Akkermansia muciniphila Amuc_0247 – 30S ribosomal protein S1

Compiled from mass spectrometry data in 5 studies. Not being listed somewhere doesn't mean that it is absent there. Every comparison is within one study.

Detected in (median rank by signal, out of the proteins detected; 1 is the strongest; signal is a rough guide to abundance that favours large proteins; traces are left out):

* cultured cells — rank 26 of 710 (3 studies, 20 to 170)
* feces (Mus musculus with Bacteroides caecimuris with Akkermansia muciniphila) — rank 640 of 3900 (1 study)

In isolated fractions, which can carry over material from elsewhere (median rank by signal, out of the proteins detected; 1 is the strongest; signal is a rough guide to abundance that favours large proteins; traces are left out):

* cultured cells, extracellular vesicles — rank 30 of 1200 (1 study)
* cultured cells, EV-free supernatant — rank 77 of 1000 (1 study)

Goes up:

* feces of gnotobiotic mice colonized with Bacteroides caecimuris | added Akkermansia muciniphila vs Bacteroides caecimuris alone, in control mice | quantified only in wild type, +Akkermansia (n=6)
* feces of gnotobiotic mice colonized with Bacteroides caecimuris | added Akkermansia muciniphila vs Bacteroides caecimuris alone, in Hsp60-deleted mice | quantified only in Hsp60 deletion, +Akkermansia (n=6)